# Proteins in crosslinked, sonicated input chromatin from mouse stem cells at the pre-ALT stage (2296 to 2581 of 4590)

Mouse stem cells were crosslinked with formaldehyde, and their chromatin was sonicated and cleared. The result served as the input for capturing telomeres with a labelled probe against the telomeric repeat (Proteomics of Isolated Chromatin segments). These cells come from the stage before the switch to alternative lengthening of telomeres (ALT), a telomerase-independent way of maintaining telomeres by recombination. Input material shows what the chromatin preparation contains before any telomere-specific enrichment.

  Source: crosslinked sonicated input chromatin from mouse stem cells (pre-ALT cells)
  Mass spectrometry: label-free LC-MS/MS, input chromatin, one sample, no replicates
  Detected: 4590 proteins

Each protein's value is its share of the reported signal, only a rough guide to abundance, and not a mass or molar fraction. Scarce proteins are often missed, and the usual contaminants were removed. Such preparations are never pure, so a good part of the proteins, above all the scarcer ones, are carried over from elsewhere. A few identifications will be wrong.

Rank	Symbol	Protein	Share (ppm)	Usual location
2296	Clpb	Mitochondrial disaggregase	24	mitochondrion
2297	Mrpl28	Large ribosomal subunit protein bL28m	24	mitochondrion
2298	Pycard	Apoptosis-associated speck-like protein containing a CARD	24	cytoplasm and inflammasome
2299	Ncstn	Nicastrin	24	membrane and cytoplasmic vesicle membrane
2300	Aurka	Aurora kinase A	24	cytoplasm and cytoskeleton
2301	Ccdc86	Coiled-coil domain-containing protein 86	24	nucleus and chromosome
2302	Gls	Glutaminase kidney isoform, mitochondrial	24	mitochondrion and cytoplasm
2303	Zfpl1	Zinc finger protein-like 1	24	Golgi
2304	Triobp	TRIO and F-actin-binding protein	24	nucleus and cytoplasm
2305	Rbx1	E3 ubiquitin-protein ligase RBX1	24	cytoplasm and nucleus
2306	Ctnnbl1	Beta-catenin-like protein 1	24	nucleus
2307	Praf2	PRA1 family protein 2	24	endosome membrane
2308	Nup210	Nuclear pore membrane glycoprotein 210	24	nucleus and nuclear pore complex
2309	Pdhx	Pyruvate dehydrogenase protein X component, mitochondrial	24	mitochondrion
2310	Cstf2t	Cleavage stimulation factor subunit 2 tau variant	24	nucleus
2311	Pom121	Nuclear envelope pore membrane protein POM 121	24	nucleus and nuclear pore complex
2312	Exosc8	Exosome complex component RRP43	24	cytoplasm and nucleus
2313	Decr1	2,4-dienoyl-CoA reductase [(3E)-enoyl-CoA-producing], mitochondrial	24	mitochondrion
2314	N4bp1	NEDD4-binding protein 1	24	cytoplasm and cytosol
2315	Mtmr7	Phosphatidylinositol-3-phosphate phosphatase MTMR7	24	cytoplasm and endomembrane system
2316	Zmiz2	Zinc finger MIZ domain-containing protein 2	24	nucleus
2317	Gna13	Guanine nucleotide-binding protein subunit alpha-13	24	membrane and melanosome
2318	Zfp936	Zinc finger protein 936	24	
2319	Hook2	Protein Hook homolog 2	23	cytoplasm and cytoskeleton
2320	Slc16a3	Monocarboxylate transporter 4	23	cell membrane and basolateral cell membrane
2321	Nubp2	Cytosolic Fe-S cluster assembly factor NUBP2	23	nucleus and cytoplasm
2322	Ap1m2	AP-1 complex subunit mu-2	23	Golgi and cytoplasmic vesicle
2323	Arhgef2	Rho guanine nucleotide exchange factor 2	23	cytoplasm and cytoskeleton
2324	Kif21b	Kinesin-like protein KIF21B	23	cytoplasm and cytoskeleton
2325	Msantd2	Myb/SANT-like DNA-binding domain-containing protein 2	23	
2326	Cbr4	3-oxoacyl-[acyl-carrier-protein] reductase	23	mitochondrion
2327	Smtn	Smoothelin	23	cytoplasm and cytoskeleton
2328	Rap2c/Rap2a/Rap2b	Ras-related protein Rap-2c	23	cytoplasm and recycling endosome membrane
2329	Orc4	Origin recognition complex subunit 4	23	nucleus
2330	Psme3ip1	PSME3-interacting protein	23	nucleus
2331	Inppl1	Phosphatidylinositol 3,4,5-trisphosphate 5-phosphatase 2	23	cytoplasm and cytosol
2332	Raf1	RAF proto-oncogene serine/threonine-protein kinase	23	cytoplasm and cell membrane
2333	Spcs3	Signal peptidase complex subunit 3	23	endoplasmic reticulum
2334	Wasl	Actin nucleation-promoting factor WASL	23	cytoplasm and cytoskeleton
2335	Ipo8	Importin-8	23	cytoplasm and nucleus
2336	Pole3	DNA polymerase epsilon subunit 3	23	nucleus
2337	Gfpt1	Glutamine--fructose-6-phosphate aminotransferase [isomerizing] 1	23	
2338	Gsk3b	Glycogen synthase kinase-3 beta	23	cytoplasm and nucleus
2339	Stx8	Syntaxin-8	23	membrane
2340	Pwp1	Periodic tryptophan protein 1 homolog	23	nucleus and nucleolus
2341	Znf512	Zinc finger protein 512	23	nucleus
2342	Zc3h4	Zinc finger CCCH domain-containing protein 4	23	chromosome
2343	Reps1	RalBP1-associated Eps domain-containing protein 1	23	membrane and clathrin-coated pit
2344	Erlin1	Erlin-1	23	endoplasmic reticulum
2345	Rrp15	RRP15-like protein	23	
2346	Clp1	Polyribonucleotide 5'-hydroxyl-kinase Clp1	23	nucleus
2347	Plekhf2	Pleckstrin homology domain-containing family F member 2	23	early endosome membrane and endoplasmic reticulum
2348	Eml2	Echinoderm microtubule-associated protein-like 2	23	cytoplasm and cytoskeleton
2349	Map2k6/Map2k3	Dual specificity mitogen-activated protein kinase kinase 6	23	nucleus and cytoplasm
2350	Uri1	Unconventional prefoldin RPB5 interactor	23	nucleus and cytoplasm
2351	Nadk2	NAD kinase 2, mitochondrial	23	mitochondrion
2352	Cxxc1	CXXC-type zinc finger protein 1	23	nucleus
2353	Cmtr1	Cap-specific mRNA (nucleoside-2'-O-)-methyltransferase 1	23	nucleus
2354	Top2b	DNA topoisomerase 2-beta	23	nucleus and nucleolus
2355	Nif3l1	NIF3-like protein 1	23	cytoplasm and nucleus
2356	Stau1	Double-stranded RNA-binding protein Staufen homolog 1	23	cytoplasm and rough endoplasmic reticulum
2357	Nck1	SH2/SH3 adapter protein Nck1	23	cytoplasm and endoplasmic reticulum
2358	Chchd1	Small ribosomal subunit protein mS37	23	mitochondrion and nucleus
2359	Zfp57	Zinc finger protein 57	23	nucleus
2360	Ifitm3	Interferon-induced transmembrane protein 3	23	cell membrane and late endosome membrane
2361	Gna11	Guanine nucleotide-binding protein subunit alpha-11	23	cell membrane and cytoplasm
2362	Golga2	Golgin subfamily A member 2	23	Golgi and endoplasmic reticulum
2363	Stk38	Serine/threonine-protein kinase 38	23	nucleus and cytoplasm
2364	Fancd2	Fanconi anemia group D2 protein homolog	23	nucleus
2365	Utp3	Something about silencing protein 10	23	nucleus and nucleolus
2366	Serpinb9b	R86	23	
2367	Afg3l1	Mitochondrial inner membrane m-AAA protease component AFG3L1	23	mitochondrion
2368	Zcchc8	Zinc finger CCHC domain-containing protein 8	23	nucleus and nucleoplasm
2369	P3h1	Prolyl 3-hydroxylase 1	23	endoplasmic reticulum and secreted
2370	Lztfl1	Leucine zipper transcription factor-like protein 1	23	cytoplasm
2371	Palld	Palladin	23	cytoplasm and cytoskeleton
2372	Wdr45b	WD repeat domain phosphoinositide-interacting protein 3	22	preautophagosomal structure and lysosome
2373	Ints6	Integrator complex subunit 6	22	nucleus and chromosome
2374	Sec24b	SEC24 homolog B, COPII coat complex component	22	
2375	Scd3/Scd1/Scd2	Acyl-CoA desaturase 3	22	endoplasmic reticulum and microsome membrane
2376	Orc2	Origin recognition complex subunit 2	22	nucleus
2377	Clasp2	CLIP-associating protein 2	22	cytoplasm and cytoskeleton
2378	Prkag1	5'-AMP-activated protein kinase subunit gamma-1	22	
2379	Uqcrb	Cytochrome b-c1 complex subunit 7	22	mitochondrion
2380	Glul	Glutamine synthetase	22	cytoplasm and cytosol
2381	Ndufb3	NADH dehydrogenase [ubiquinone] 1 beta subcomplex subunit 3	22	mitochondrion
2382	Pitpna	Phosphatidylinositol transfer protein alpha isoform	22	cytoplasm and nucleus
2383	Arhgap35	Rho GTPase-activating protein 35	22	cytoplasm and cytoskeleton
2384	Acsl3	Fatty acid CoA ligase Acsl3	22	mitochondrion and peroxisome
2385	Exosc1	Exosome complex component CSL4	22	nucleus and nucleolus
2386	Sdad1	Protein SDA1 homolog	22	nucleus and nucleolus
2387	Asrgl1	Isoaspartyl peptidase/L-asparaginase	22	cytoplasm
2388	Znf598	E3 ubiquitin-protein ligase ZNF598	22	cytoplasm and cytosol
2389	Vps13c	Intermembrane lipid transfer protein VPS13C	22	mitochondrion and lipid droplet
2390	Golga4	Golgin subfamily A member 4	22	cytoplasm and Golgi
2391	Aurkb	Aurora kinase B	22	nucleus and chromosome
2392	Gcna	Germ cell nuclear acidic protein	22	chromosome and nucleus
2393	Prcc	Papillary Renal Cell carcinoma (Translocation-associated)	22	
2394	Ppp4c	Serine/threonine-protein phosphatase 4 catalytic subunit	22	cytoplasm and nucleus
2395	Pawr	PRKC apoptosis WT1 regulator protein	22	cytoplasm and nucleus
2396	Trappc4	Trafficking protein particle complex subunit 4	22	postsynaptic cell membrane and Golgi
2397	Clybl	Citramalyl-CoA lyase, mitochondrial	22	mitochondrion
2398	Alg13	UDP-N-acetylglucosamine transferase subunit ALG13	22	endoplasmic reticulum
2399	Orc3	Origin recognition complex subunit 3	22	nucleus and chromosome
2400	Klf5	Krueppel-like factor 5	22	nucleus
2401	Rock1	Rho-associated protein kinase 1	22	cytoplasm and cytoskeleton
2402	Tom1	Target of Myb1 membrane trafficking protein	22	cytoplasm and endosome membrane
2403	Cdc20	Cell division cycle protein 20 homolog	22	cytoplasm and cytoskeleton
2404	Ercc6l	DNA excision repair protein ERCC-6-like	22	chromosome and centromere
2405	Taco1	Translational activator of cytochrome c oxidase 1	22	mitochondrion
2406	Hmox2	Heme oxygenase 2	22	microsome membrane and endoplasmic reticulum
2407	Txndc9	Thioredoxin domain-containing protein 9	22	cytoplasm and nucleus
2408	Scpep1	Retinoid-inducible serine carboxypeptidase	22	secreted
2409	Fam98a	Protein FAM98A	22	
2410	Gbp2	Guanylate-binding protein 2	22	cytoplasmic vesicle membrane and Golgi
2411	Ccnt1	Cyclin-T1	22	nucleus
2412	Akap8	A-kinase anchor protein 8	22	nucleus and nucleolus
2413	Pqbp1	Polyglutamine-binding protein 1	22	nucleus and cytoplasmic granule
2414	Tarbp2	RISC-loading complex subunit TARBP2	22	cytoplasm and perinuclear region
2415	Ints12	Integrator complex subunit 12	22	nucleus
2416	Anapc7	Anaphase-promoting complex subunit 7	22	cytoplasm and cytoskeleton
2417	Yap1	Transcriptional coactivator YAP1	22	cytoplasm and nucleus
2418	Yes1	Tyrosine-protein kinase Yes	22	cell membrane and cytoplasm
2419	Mycbp	c-Myc-binding protein	22	cytoplasm and nucleus
2420	Ncbp3	Nuclear cap-binding protein subunit 3	22	nucleus and cytoplasm
2421	Cox7a2l	Cytochrome c oxidase subunit 7A2-like, mitochondrial	22	mitochondrion
2422	Crmp1	Dihydropyrimidinase-related protein 1	22	cytoplasm and cytoskeleton
2423	Nt5c2	Cytosolic purine 5'-nucleotidase	22	cytoplasm and cytosol
2424	Ythdf3	YTH domain-containing family protein 3	22	cytoplasm and cytosol
2425	Exoc4	Exocyst complex component 4	22	midbody and midbody ring
2426	Pcyt1a	Choline-phosphate cytidylyltransferase A	21	cytoplasm and cytosol
2427	Spryd4	SPRY domain-containing protein 4	21	
2428	Dennd10	DENN domain-containing protein 10	21	late endosome
2429	Adi1	Acireductone dioxygenase	21	cytoplasm and nucleus
2430	Wdr89	WD repeat-containing protein 89	21	
2431	Fdft1	Squalene synthase	21	endoplasmic reticulum
2432	Apool	MICOS complex subunit Mic27	21	mitochondrion
2433	Ttc5	Tetratricopeptide repeat protein 5	21	nucleus and cytoplasm
2434	Ap2s1	AP-2 complex subunit sigma	21	cell membrane and membrane
2435	Mrps16	Small ribosomal subunit protein bS16m	21	mitochondrion
2436	Tigar	Fructose-2,6-bisphosphatase TIGAR	21	cytoplasm and nucleus
2437	Dhx37	DEAH (Asp-Glu-Ala-His) box polypeptide 37	21	
2438	Fam83d	Protein FAM83D	21	cytoplasm and cytoskeleton
2439	Zyx	Zyxin	21	cytoplasm and cytoskeleton
2440	Prkar1a	cAMP-dependent protein kinase type I-alpha regulatory subunit	21	cell membrane
2441	Rad21	Double-strand-break repair protein rad21 homolog	21	nucleus and chromosome
2442	Bag3	BAG family molecular chaperone regulator 3	21	nucleus and cytoplasm
2443	Zmym1	Zinc finger, MYM domain containing 1	21	
2444	Naa11	N-alpha-acetyltransferase 11	21	cytoplasm and nucleus
2445	Rfx1	MHC class II regulatory factor RFX1	21	nucleus
2446	Kdsr	3-ketodihydrosphingosine reductase	21	endoplasmic reticulum
2447	Prkdc	DNA-dependent protein kinase catalytic subunit	21	nucleus and nucleolus
2448	Fbxl19	F-box/LRR-repeat protein 19	21	
2449	Snx18	Sorting nexin-18	21	endomembrane system and endosome membrane
2450	Nop9	Nucleolar protein 9	21	
2451	Sh3glb1	Endophilin-B1	21	cytoplasm and Golgi
2452	Mccc2	Methylcrotonoyl-CoA carboxylase beta chain, mitochondrial	21	mitochondrion
2453	Srfbp1	Serum response factor-binding protein 1	21	cytoplasm and perinuclear region
2454	Acot1/Acot2	Acyl-coenzyme A thioesterase 1	21	cytoplasm and cytosol
2455	Pdcl3	Phosducin-like protein 3	21	cytoplasm and perinuclear region
2456	Tgm2	Protein-glutamine gamma-glutamyltransferase 2	21	cytoplasm and cytosol
2457	Ptpn6	Tyrosine-protein phosphatase non-receptor type 6	21	cytoplasm and nucleus
2458	Lcmt1	Leucine carboxyl methyltransferase 1	21	
2459	Ranbp17	Ran-binding protein 17	21	cytoplasm and nucleus
2460	Ahdc1	Transcription factor Gibbin	21	nucleus and chromosome
2461	Tubgcp3	Gamma-tubulin complex component 3	21	cytoplasm and cytoskeleton
2462	Haus5	HAUS augmin-like complex subunit 5	21	cytoplasm and cytoskeleton
2463	Ubr1	E3 ubiquitin-protein ligase UBR1	21	cytoplasm and cytosol
2464	Rbm5	RNA-binding protein 5	21	nucleus
2465	Parg	Poly(ADP-ribose) glycohydrolase	21	nucleus
2466	Mettl3	N(6)-adenosine-methyltransferase catalytic subunit METTL3	21	nucleus and cytoplasm
2467	Itpk1	Inositol-tetrakisphosphate 1-kinase	21	
2468	Zscan10	Zinc finger and SCAN domain-containing protein 10	21	nucleus
2469	Pcnt	Pericentrin	21	cytoplasm and cytoskeleton
2470	Tut1	Speckle targeted PIP5K1A-regulated poly(A) polymerase	21	nucleus and nucleolus
2471	Alkbh5	RNA demethylase ALKBH5	20	nucleus
2472	Snap47	Synaptosomal-associated protein 47	20	endomembrane system and cytoplasm
2473	Metap2	Methionine aminopeptidase 2	20	cytoplasm
2474	Ccdc9	Coiled-coil domain-containing protein 9	20	
2475	Cdc123	Translation initiation factor eIF2 assembly protein	20	cytoplasm
2476	Tubgcp4	Gamma-tubulin complex component 4	20	cytoplasm and cytoskeleton
2477	Ccdc43	Coiled-coil domain-containing protein 43	20	
2478	Larp4b	La-related protein 4B	20	cytoplasm and cytosol
2479	Hic2	Hypermethylated in cancer 2 protein	20	nucleus
2480	Tanc1	Protein TANC1	20	postsynaptic density
2481	Gon4l	GON-4-like protein	20	nucleus
2482	Tcf20	Transcription factor 20	20	nucleus
2483	Gemin2	Gem-associated protein 2	20	nucleus and gem
2484	Ppcs	Phosphopantothenate--cysteine ligase	20	
2485	Herc2	E3 ubiquitin-protein ligase HERC2	20	cytoplasm and cytoskeleton
2486	Itga3	Integrin alpha-3	20	cell membrane and cell projection
2487	Thumpd3	tRNA (guanine(6)-N(2))-methyltransferase THUMP3	20	cytoplasm
2488	Rock2	Rho-associated protein kinase 2	20	cytoplasm and cell membrane
2489	Stx3	Syntaxin-3	20	membrane and photoreceptor inner segment
2490	Heatr3	HEAT repeat-containing protein 3	20	
2491	Tlk2	Serine/threonine-protein kinase tousled-like 2	20	nucleus and nucleoplasm
2492	Ankzf1	tRNA endonuclease ANKZF1	20	cytoplasm
2493	Tmem165	Putative divalent cation/proton antiporter TMEM165	20	Golgi
2494	Bccip	BRCA2 and CDKN1A-interacting protein	20	nucleus and cytoplasm
2495	Exoc3	Exocyst complex component 3	20	cytoplasm and perinuclear region
2496	Ice1	Little elongation complex subunit 1	20	nucleus and cajal body
2497	Acbd3	Golgi resident protein GCP60	20	Golgi and mitochondrion
2498	Skic2	Superkiller complex protein 2	20	nucleus and cytoplasm
2499	Brca1	Breast cancer type 1 susceptibility protein homolog	20	nucleus and chromosome
2500	Gtf3c3	General transcription factor IIIC, polypeptide 3	20	
2501	Ctdp1	RNA polymerase II subunit A C-terminal domain phosphatase	20	nucleus and cytoplasm
2502	Lage3	EKC/KEOPS complex subunit Lage3	20	cytoplasm and nucleus
2503	Capza2	F-actin-capping protein subunit alpha-2	20	
2504	Atp5pf	ATP synthase peripheral stalk subunit F6, mitochondrial	20	mitochondrion
2505	Hmces	Abasic site processing protein HMCES	20	chromosome
2506	Erc1	ELKS/Rab6-interacting/CAST family member 1	20	cytoplasm and cytoskeleton
2507	Kif15	Kinesin-like protein KIF15	20	cytoplasm and cytoskeleton
2508	Ttk	Dual specificity protein kinase TTK	20	
2509	Sec16a	Protein transport protein Sec16A	20	endoplasmic reticulum and Golgi
2510	Trappc11	Trafficking protein particle complex subunit 11	20	Golgi
2511	Stam2	Signal transducing adapter molecule 2	20	cytoplasm and early endosome membrane
2512	Dab2	Disabled homolog 2	20	cytoplasmic vesicle and clathrin-coated vesicle membrane
2513	Ampd2	AMP deaminase 2	20	
2514	Pls3	Plastin-3	20	cytoplasm
2515	Acsl1	Long-chain-fatty-acid--CoA ligase 1	20	mitochondrion and peroxisome
2516	Cog2	Conserved oligomeric Golgi complex subunit 2	20	Golgi
2517	Tmx3	Protein disulfide-isomerase TMX3	19	endoplasmic reticulum
2518	Lefty2/Lefty1	Left-right determination factor 2	19	secreted
2519	Ppp3cb	Serine/threonine-protein phosphatase 2B catalytic subunit beta isoform	19	cytoplasm
2520	Smc6	Structural maintenance of chromosomes protein 6	19	nucleus and chromosome
2521	Ddx50	ATP-dependent RNA helicase DDX50	19	nucleus and nucleolus
2522	Polr1e	DNA-directed RNA polymerase I subunit RPA49	19	nucleus and nucleolus
2523	Anapc4	Anaphase-promoting complex subunit 4	19	nucleus
2524	Armcx4	Armadillo repeat containing, X-linked 4	19	
2525	Washc1	WASH complex subunit 1	19	early endosome membrane and recycling endosome membrane
2526	Rab10	Ras-related protein Rab-10	19	cytoplasmic vesicle membrane and Golgi
2527	Timm9	Mitochondrial import inner membrane translocase subunit Tim9	19	mitochondrion
2528	Ltv1	Protein LTV1 homolog	19	
2529	Msi2	RNA-binding protein Musashi homolog 2	19	cytoplasm
2530	Fpgs	Folylpolyglutamate synthase, mitochondrial	19	mitochondrion and cytoplasm
2531	Ep400	E1A-binding protein p400	19	nucleus
2532	Ccdc25	Coiled-coil domain-containing protein 25	19	cell membrane and endomembrane system
2533	Chd1l	Chromodomain-helicase-DNA-binding protein 1-like	19	nucleus and chromosome
2534	Rest	RE1-silencing transcription factor	19	nucleus and cytoplasm
2535	Aco1	Cytoplasmic aconitate hydratase	19	cytoplasm and cytosol
2536	Mesd	LRP chaperone MESD	19	endoplasmic reticulum
2537	Dhx8	ATP-dependent RNA helicase DHX8	19	nucleus
2538	Atl3	Atlastin-3	19	endoplasmic reticulum
2539	Sacm1l	Phosphatidylinositol-3-phosphatase SAC1	19	endoplasmic reticulum and Golgi
2540	Marchf5	E3 ubiquitin-protein ligase MARCHF5	19	mitochondrion and endoplasmic reticulum
2541	Dbr1	Lariat debranching enzyme	19	nucleus
2542	Galm	Galactose mutarotase	19	cytoplasm
2543	Tmsb10	Thymosin beta-10	19	cytoplasm and cytoskeleton
2544	Pip4k2b	Phosphatidylinositol 5-phosphate 4-kinase type-2 beta	19	endoplasmic reticulum and cell membrane
2545	Atp2b1	Plasma membrane calcium-transporting ATPase 1	19	cell membrane and basolateral cell membrane
2546	Wdr59	GATOR2 complex protein WDR59	19	lysosome
2547	Mgmt	Methylated-DNA--protein-cysteine methyltransferase	19	nucleus
2548	Atp5if1	ATPase inhibitor, mitochondrial	19	mitochondrion
2549	Kpna4	Importin subunit alpha-3	19	cytoplasm and nucleus
2550	Cog5	Conserved oligomeric Golgi complex subunit 5	19	cytoplasm and cytosol
2551	Fnbp4	Formin-binding protein 4	19	
2552	Cryzl1	Quinone oxidoreductase-like protein 1	19	early endosome
2553	Amt	Aminomethyltransferase, mitochondrial	19	mitochondrion
2554	Kdm4c	Lysine-specific demethylase 4C	19	nucleus
2555	Bud13	BUD13 homolog	19	nucleus
2556	Rala/Ralb	Ras-related protein Ral-A	19	cell membrane and cleavage furrow
2557	Scaf1	Splicing factor, arginine/serine-rich 19	19	nucleus
2558	Taf5l	TAF5-like RNA polymerase II p300/CBP-associated factor-associated factor 65 kDa subunit 5L	19	nucleus
2559	Pam16	Mitochondrial import inner membrane translocase subunit TIM16	19	mitochondrion
2560	Polr1d	DNA-directed RNA polymerases I and III subunit RPAC2	19	nucleus and nucleolus
2561	Aimp2	Aminoacyl tRNA synthase complex-interacting multifunctional protein 2	19	cytoplasm and cytosol
2562	Pgm3	Phosphoacetylglucosamine mutase	19	
2563	Aars2	Alanine--tRNA ligase, mitochondrial	19	mitochondrion
2564	Upf2	Regulator of nonsense transcripts 2	19	cytoplasm and perinuclear region
2565	Phpt1	14 kDa phosphohistidine phosphatase	19	cytoplasm
2566	Cdan1	Codanin-1	19	cytoplasm and nucleus
2567	Riok1	Serine/threonine-protein kinase RIO1	19	cytoplasm and cytosol
2568	Cox15	Heme A synthase COX15	19	mitochondrion
2569	Eps8	Epidermal growth factor receptor kinase substrate 8	19	cytoplasm and cell cortex
2570	Kdm6a	Lysine-specific demethylase 6A	18	nucleus
2571	Crkl	Crk-like protein	18	
2572	Dnajc17	DnaJ homolog subfamily C member 17	18	cytoplasm and nucleus
2573	Esf1	ESF1 homolog	18	nucleus and nucleolus
2574	Elavl2/Elavl4	ELAV-like protein 2	18	
2575	Capn2	Calpain-2 catalytic subunit	18	cytoplasm and cell membrane
2576	Csnk1d	Casein kinase I isoform delta	18	cytoplasm and nucleus
2577	Srgap2	SLIT-ROBO Rho GTPase-activating protein 2	18	cell membrane and cell projection
2578	Tet2	Methylcytosine dioxygenase TET2	18	nucleus and chromosome
2579	Fbxw11	F-box/WD repeat-containing protein 11	18	cytoplasm and nucleus
2580	Rbbp6	E3 ubiquitin-protein ligase RBBP6	18	nucleus and nucleolus
2581	Dnajc10	DnaJ homolog subfamily C member 10	18	endoplasmic reticulum